Title: Plasma membrane-enriched proteome of human NB-EBC1 neuroblastoma cells (1 to 358 of 5014)

NB-EBC1 is a human neuroblastoma cell line; neuroblastoma is a childhood cancer arising from precursors of the sympathetic nervous system. Membranes were isolated from homogenised cells by sucrose density-gradient ultracentrifugation to enrich the plasma membrane. The purpose was to survey surface proteins as candidate immunotherapy targets.

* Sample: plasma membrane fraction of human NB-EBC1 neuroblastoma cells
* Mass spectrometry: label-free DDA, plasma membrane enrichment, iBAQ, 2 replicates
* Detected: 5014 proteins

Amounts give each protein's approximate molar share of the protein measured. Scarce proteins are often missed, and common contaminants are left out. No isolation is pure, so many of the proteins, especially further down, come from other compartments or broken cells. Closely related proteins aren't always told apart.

gene	share (%)	annotated_in
ACTG1	3.3	cytoplasm and cytoskeleton
GAPDH	1.7	cytoplasm and cytosol
TUBA1B	1.6	cytoplasm and cytoskeleton
H4C1	1.5	nucleus and chromosome
RAB7A	1.4	cytoplasmic vesicle and phagosome membrane
GNB1	1.3	
H2AC7/H2AC14/H2AC12/…	0.99	nucleus and chromosome
TUBB2B	0.97	cytoplasm and cytoskeleton
CFL1	0.92	nucleus and cytoplasm
GNG2	0.89	cell membrane
YWHAE	0.78	nucleus and cytoplasm
GNG4	0.77	cell membrane
HSPA5	0.74	endoplasmic reticulum and melanosome
HSP90B1	0.7	endoplasmic reticulum and sarcoplasmic reticulum lumen
LAMTOR5	0.68	lysosome and cytoplasm
PDIA6	0.64	endoplasmic reticulum and cell membrane
GNB2	0.63	cytoplasm and perinuclear region
GNAI2	0.62	cytoplasm and cytoskeleton
HSP90AB1	0.59	cytoplasm and melanosome
RAP1B/RAP1BL	0.58	cell membrane and cytoplasm
CALM3/CALM2/CALM1	0.56	cytoplasm and cytoskeleton
PDIA3	0.51	endoplasmic reticulum and melanosome
PPIA	0.48	cytoplasm and secreted
ATP1A1	0.48	cell membrane and basolateral cell membrane
CTNNA1	0.46	cytoplasm and cytoskeleton
CALR	0.45	endoplasmic reticulum and cytoplasm
RPS27A/UBB/UBC	0.45	cytoplasm and nucleus
YWHAZ	0.45	cytoplasm and melanosome
EEF1A1/EEF1A1P5	0.44	cytoplasm and nucleus
CYB5R3	0.44	endoplasmic reticulum and mitochondrion
LAMTOR3	0.42	late endosome membrane
RPN2	0.41	endoplasmic reticulum
YWHAQ	0.4	cytoplasm
SLC1A5	0.4	cell membrane and melanosome
YWHAG	0.4	cytoplasm and cytosol
RAB1A	0.39	Golgi and endoplasmic reticulum
RPL22	0.39	cytoplasm
LAMTOR1	0.38	lysosome and late endosome membrane
ATP6V1G1	0.36	apical cell membrane
HSPA8	0.36	cytoplasm and melanosome
ATP1B3	0.36	apical cell membrane and basolateral cell membrane
TUBB	0.35	cytoplasm and cytoskeleton
H3C1/H3-4	0.35	nucleus and chromosome
RPLP1	0.34	
RAB10	0.34	cytoplasmic vesicle membrane and Golgi
LDHB	0.33	cytoplasm and mitochondrion
ACTBL2	0.32	cytoplasm and cytoskeleton
ATP2A2	0.32	endoplasmic reticulum and sarcoplasmic reticulum membrane
H2BC14/H2BC15/H2BC9/…	0.32	nucleus and chromosome
CYB5B	0.31	mitochondrion
PFN1	0.31	cytoplasm and cytoskeleton
TMED10	0.31	endoplasmic reticulum and Golgi
PPIB	0.31	virion and endoplasmic reticulum
BSG	0.31	melanosome and cell membrane
ATP5F1B	0.3	mitochondrion
P4HB	0.29	endoplasmic reticulum and melanosome
ARL6IP5	0.29	endoplasmic reticulum and cell membrane
GNG12	0.29	cell membrane
STXBP1	0.29	cytoplasm and cytosol
GNAS	0.28	cell membrane and apical cell membrane
CNIH4	0.28	membrane and endoplasmic reticulum
RAB5C	0.28	cell membrane and early endosome membrane
LRRC59	0.28	microsome membrane and endoplasmic reticulum
HRAS	0.28	cell membrane and Golgi
SCARB2	0.28	lysosome
RPN1	0.28	endoplasmic reticulum and melanosome
SURF4	0.27	endoplasmic reticulum and Golgi
CD81	0.27	cell membrane and basolateral cell membrane
RPLP2	0.27	
RAB14	0.26	recycling endosome and early endosome membrane
CALU	0.26	endoplasmic reticulum and Golgi
CD9	0.26	cell membrane and membrane
COX7A2	0.26	mitochondrion
SSR4	0.25	endoplasmic reticulum
CKB	0.25	cytoplasm and cytosol
CHGA	0.24	secreted and cytoplasmic vesicle
RAB11A	0.23	cell membrane and endosome membrane
CANX	0.23	endoplasmic reticulum and mitochondrion
RAB6A	0.23	Golgi and cytoplasmic vesicle
PSAP	0.23	lysosome and secreted
ATP6V1A	0.23	cytoplasm and cytosol
MYL12A/MYL12B/MYL9	0.22	
ATP6V1E1	0.22	apical cell membrane and cytoplasmic vesicle
LAMTOR2	0.22	late endosome membrane and lysosome
PKM	0.21	cytoplasm and nucleus
H3-3A	0.21	nucleus and chromosome
ATP6V0D1	0.21	membrane and lysosome
EEF1A2	0.21	endoplasmic reticulum
CYB561	0.21	cytoplasmic vesicle and secretory vesicle
CTNNB1	0.21	cytoplasm and nucleus
FLOT1	0.21	cell membrane and endosome
RPL18	0.2	cytoplasm and cytosol
HSP90AA1	0.2	nucleus and cytoplasm
GANAB	0.2	endoplasmic reticulum and Golgi
TAGLN2	0.2	
TTYH3	0.19	cell membrane
STX1A	0.19	cytoplasmic vesicle and secretory vesicle
RPL12	0.19	cytoplasm
ARL8B	0.18	late endosome membrane and lysosome
RAB2A	0.18	endoplasmic reticulum and melanosome
VGF	0.18	secreted and cytoplasmic vesicle
RPL10	0.18	cytoplasm
THY1	0.18	cell membrane
ATP6V1B2	0.18	apical cell membrane and melanosome
FIS1	0.18	mitochondrion and peroxisome
RAB2B	0.18	cell membrane and endoplasmic reticulum
TMED2	0.18	cytoplasmic vesicle membrane and cytoplasmic vesicle
NME2/NME2P1	0.18	cytoplasm and cell projection
SCAMP3	0.17	membrane
YWHAB	0.17	cytoplasm and melanosome
ANXA6	0.17	cytoplasm and melanosome
SPCS1	0.17	endoplasmic reticulum
APMAP	0.17	membrane
PHB1	0.17	mitochondrion and nucleus
RAC1	0.17	cell membrane and melanosome
RHOA/RHOC	0.17	cell membrane and cytoplasm
LAMTOR4	0.17	lysosome
NPM1	0.17	nucleus and nucleolus
LYN	0.17	cell membrane and nucleus
HSPB1	0.16	cytoplasm and nucleus
RPS13	0.16	cytoplasm and nucleus
VCP	0.16	cytoplasm and cytosol
PPP1CA	0.16	cytoplasm and nucleus
RPLP0/RPLP0P6	0.16	nucleus and cytoplasm
MPDU1	0.16	membrane
ENO1	0.16	cytoplasm and cell membrane
SEC22B	0.16	endoplasmic reticulum and Golgi
HSPD1	0.16	mitochondrion
RPL30	0.15	cytoplasm
RPS5	0.15	cytoplasm and nucleus
TUBB4B	0.15	cytoplasm and cytoskeleton
RPL14	0.15	cytoplasm
ESYT1	0.15	endoplasmic reticulum and cell membrane
HACD3	0.15	endoplasmic reticulum
PRKCSH	0.15	endoplasmic reticulum
PRDX2	0.15	cytoplasm
SLC38A2	0.15	cell membrane
RALA	0.15	cell membrane and cleavage furrow
RPS7	0.14	cytoplasm and cytoskeleton
HYOU1	0.14	endoplasmic reticulum
M6PR	0.14	lysosome
RPL19	0.14	cytoplasm
SEPTIN2	0.14	cytoplasm and cytoskeleton
FLOT2	0.14	cell membrane and membrane
FDFT1	0.14	endoplasmic reticulum
MYO1B	0.13	
SEC61G	0.13	endoplasmic reticulum
VAMP7	0.13	cytoplasmic vesicle and secretory vesicle membrane
DDOST	0.13	endoplasmic reticulum
ATP1A3	0.13	cell membrane
NAP1L1	0.13	nucleus and melanosome
TFRC	0.13	cell membrane and melanosome
RPL8	0.13	cytoplasm
ATP6V1F	0.13	cytoplasmic vesicle and secretory vesicle
CCT2	0.13	cytoplasm
VAMP3	0.13	early endosome membrane and recycling endosome membrane
GNAO1	0.13	cell membrane and membrane
RTN4	0.12	endoplasmic reticulum and cell membrane
ATP6V1H	0.12	cytoplasmic vesicle and clathrin-coated vesicle membrane
RAB35	0.12	cell membrane and membrane
GSTP1	0.12	cytoplasm and mitochondrion
PRDX6	0.12	cytoplasm and lysosome
RPL7	0.12	cytoplasm
PGK1	0.12	cytoplasm and cytosol
DBH	0.12	cytoplasmic vesicle and secretory vesicle lumen
TMEM97	0.12	rough endoplasmic reticulum membrane and nucleus
PLD3	0.12	endoplasmic reticulum and lysosome
PGRMC1	0.12	microsome membrane and smooth endoplasmic reticulum membrane
CYP51A1	0.12	endoplasmic reticulum and microsome membrane
SERPINH1	0.12	endoplasmic reticulum
RANBP1	0.12	
SSR3	0.12	endoplasmic reticulum
IER3IP1	0.12	endoplasmic reticulum
H1-5	0.12	nucleus and chromosome
TM9SF2	0.11	endosome membrane and Golgi
CCT3	0.11	cytoplasm
CHGB	0.11	secreted
SET	0.11	cytoplasm and cytosol
ATP5F1A	0.11	mitochondrion and cell membrane
RPS28	0.11	cytoplasm and cytosol
EEF2	0.11	cytoplasm and nucleus
PPT1	0.11	lysosome and secreted
RAP2C	0.11	cytoplasm and recycling endosome membrane
GAP43	0.11	cell membrane and cell projection
GNAI3	0.11	cytoplasm and cell membrane
PRAF2	0.11	endosome membrane
RPL23	0.11	cytoplasm
LDHA	0.11	cytoplasm
RCN2	0.11	endoplasmic reticulum
UGGT1	0.11	endoplasmic reticulum
SLC3A2	0.11	apical cell membrane and cell membrane
MYH10	0.11	cell projection and lamellipodium
RPL4	0.11	cytoplasm
RCN1	0.11	endoplasmic reticulum
PHB2	0.11	mitochondrion and cytoplasm
CLTC	0.11	cytoplasmic vesicle membrane and membrane
RAB21	0.1	endoplasmic reticulum and Golgi
FSCN1	0.1	cytoplasm and cytosol
SNAP25	0.1	cytoplasm and perinuclear region
TMED9	0.1	endoplasmic reticulum and Golgi
OSTC	0.1	endoplasmic reticulum and membrane
EEF1B2	0.1	
NDUFA5	0.1	mitochondrion
MSN	0.1	cell membrane and cytoplasm
FXYD6	0.1	cell membrane
CTNND1	0.1	cell junction and adherens junction
CCT5	0.1	cytoplasm and cytoskeleton
PTRH2	0.1	mitochondrion
RAB18	0.1	endoplasmic reticulum and Golgi
ALDOA	0.1	cytoplasm and myofibril
SPTAN1	0.1	cytoplasm and cytoskeleton
GNAQ	0.099	cell membrane and Golgi
TUBB8	0.099	cytoplasm and cytoskeleton
RPS12	0.099	cytoplasm and nucleus
ATP1B1	0.099	cell membrane and apical cell membrane
CCT6A	0.097	cytoplasm
SLC31A1	0.097	cell membrane and early endosome membrane
MANF	0.096	secreted and endoplasmic reticulum
TXNDC5	0.096	endoplasmic reticulum
ARL6IP1	0.095	endomembrane system and endoplasmic reticulum
ITGB1	0.095	cell membrane and cell projection
RAP1A	0.095	cell membrane and cytoplasm
H1-2	0.094	nucleus and chromosome
RPL36	0.093	cytoplasm and cytosol
RPL10A	0.093	cytoplasm
FARP1	0.093	cell membrane and synapse
CNTN1	0.093	cell membrane
CD200	0.092	cell membrane
SOD1	0.092	cytoplasm and nucleus
VDAC1	0.092	mitochondrion and cell membrane
CD59	0.091	cell membrane and secreted
L1CAM	0.091	cell membrane and cell projection
VMP1	0.09	endoplasmic reticulum and cell membrane
AGPS	0.09	peroxisome
STX7	0.09	early endosome membrane
RPL7A	0.09	cytoplasm
ANP32A	0.089	nucleus and cytoplasm
KPNB1	0.089	cytoplasm and nucleus
GNA13	0.088	cell membrane and melanosome
JUP	0.088	cell junction and adherens junction
CTSD	0.087	lysosome and melanosome
UBE2N	0.087	nucleus and cytoplasm
NUCB1	0.087	Golgi and cytoplasm
EPB41L3	0.087	cytoplasm and cytoskeleton
FASN	0.087	cytoplasm and melanosome
ATP6V0A1	0.086	cytoplasmic vesicle and clathrin-coated vesicle membrane
AHSA1	0.086	cytoplasm and cytosol
RPL27A	0.085	cytoplasm
TXNDC12	0.085	endoplasmic reticulum
GNB4	0.085	
ATP2B1	0.085	cell membrane and basolateral cell membrane
ANXA5	0.084	
SLC5A6	0.084	cell membrane and apical cell membrane
GNA11	0.083	cell membrane and cytoplasm
STX16	0.083	Golgi and cytoplasm
MAP1LC3B/MAP1LC3B2	0.083	cytoplasmic vesicle and autophagosome membrane
XRCC5	0.082	nucleus and nucleolus
DPM1	0.082	endoplasmic reticulum
CNIH1	0.081	endoplasmic reticulum and Golgi
ERP44	0.081	endoplasmic reticulum
RALB	0.081	cell membrane and midbody
SPTBN1	0.081	cytoplasm and cytoskeleton
TSPAN13	0.08	membrane
FADS2	0.08	endoplasmic reticulum
LAMP1	0.08	lysosome and endosome membrane
RAN	0.079	nucleus and cytoplasm
MCFD2	0.079	endoplasmic reticulum and Golgi
BANF1	0.079	nucleus and chromosome
ERO1A	0.079	endoplasmic reticulum and Golgi
ACTR3	0.079	cytoplasm and cytoskeleton
ZMPSTE24	0.079	endoplasmic reticulum and nucleus
VAPA	0.078	endoplasmic reticulum and cell membrane
CCT4	0.078	cytoplasm and melanosome
CDH2	0.078	cell membrane and sarcolemma
CTNNA2	0.077	cell membrane and cytoplasm
CYB5A	0.077	endoplasmic reticulum and microsome membrane
STX6	0.076	Golgi and recycling endosome membrane
ABCB6	0.075	cell membrane and mitochondrion
CNPY2	0.075	endoplasmic reticulum
TMED7	0.075	endoplasmic reticulum and Golgi
CCT7	0.074	cytoplasm
PRDX1	0.074	cytoplasm and melanosome
CKAP4	0.074	endoplasmic reticulum and cell membrane
PDIA4	0.074	endoplasmic reticulum and melanosome
STX8	0.073	membrane
SCG2	0.073	secreted
PPP2R1A	0.073	cytoplasm and nucleus
PIGU	0.072	endoplasmic reticulum
AP2B1	0.072	cell membrane and membrane
ARF5	0.071	Golgi and cytoplasm
TMED5	0.071	endoplasmic reticulum and Golgi
GNAI1	0.071	nucleus and cytoplasm
NCAM1	0.07	cell membrane and secreted
SLC25A3	0.07	mitochondrion
RPS8	0.07	cytoplasm and membrane
TM9SF4	0.069	membrane and Golgi
ATP6V1D	0.069	membrane and cytoplasmic vesicle
SLC30A1	0.069	cell membrane and basolateral cell membrane
ACSL3	0.069	mitochondrion and peroxisome
CNTFR	0.069	cell membrane
RPS20	0.069	cytoplasm
TMEM128	0.068	membrane
KTN1	0.067	endoplasmic reticulum
SLC25A6	0.067	mitochondrion and membrane
SPNS1	0.067	lysosome and mitochondrion
HSD17B12	0.067	endoplasmic reticulum
ARL8A	0.066	late endosome membrane and lysosome
ASS1	0.066	cytoplasm and cytosol
TAGLN3	0.066	
GTF2I	0.066	cytoplasm and nucleus
ABCB1	0.066	cell membrane and apical cell membrane
RAP2B	0.065	recycling endosome membrane
RPSA	0.065	cell membrane and cytoplasm
SPCS2	0.065	endoplasmic reticulum
MYL6	0.065	
DBN1	0.065	cytoplasm and cell projection
PANX1	0.065	cell membrane and endoplasmic reticulum
SRP14	0.065	cytoplasm
COMT	0.064	cytoplasm and cell membrane
GPC2	0.064	cell membrane and secreted
XPR1	0.064	cell membrane
RFTN1	0.064	cell membrane and cytoplasm
TUBA1A	0.064	cytoplasm and cytoskeleton
FAF2	0.064	cytoplasm and lipid droplet
MARCKSL1	0.064	cytoplasm and cytoskeleton
EIF4A1	0.063	cytoplasm and perinuclear region
ANXA2/ANXA2P2	0.063	secreted and extracellular space
RPL9	0.063	cytoplasm
RPL17	0.063	cytoplasm
RPL34	0.063	cytoplasm and cytosol
TM9SF3	0.063	membrane
EPB41	0.062	cytoplasm and cytoskeleton
RPS14	0.062	cytoplasm and nucleus
TOMM70	0.062	mitochondrion
SLC1A4	0.061	membrane and melanosome
PARP1	0.061	chromosome and nucleus
HNRNPK	0.061	cytoplasm and nucleus
GABARAPL2	0.061	cytoplasmic vesicle and autophagosome
CAPZA1	0.06	cytoplasm and cytoskeleton
RELL1	0.06	cell membrane
GDI2	0.06	cytoplasm and membrane
DPYSL2	0.06	cytoplasm and cytosol
ACTN4	0.06	nucleus and cytoplasm
C1QBP	0.059	mitochondrion and nucleus
DNAJB11	0.059	endoplasmic reticulum
OSBPL8	0.059	endoplasmic reticulum and nucleus
SCAMP4	0.059	membrane
TMED4	0.059	endoplasmic reticulum
PRDX4	0.059	cytoplasm and endoplasmic reticulum
STOML2	0.058	cell membrane and mitochondrion
POR	0.058	endoplasmic reticulum
ATP5MK	0.058	mitochondrion
SCAMP5	0.058	cell membrane and Golgi
TMX1	0.058	endoplasmic reticulum and mitochondrion
SLC39A14	0.058	cell membrane and apical cell membrane
RPL35	0.057	cytoplasm
ITM2C	0.057	lysosome and cell membrane
ENO2	0.056	cytoplasm and cell membrane

Besides G-protein subunits and the Na/K-ATPase, the Ragulator components LAMTOR1, LAMTOR3 and LAMTOR5, which anchor mTORC1 signalling to lysosomal membranes, are prominent. Cytoskeletal proteins, 14-3-3 proteins, ER chaperones and histones also rank high, reflecting co-purification of other compartments in the enriched fraction.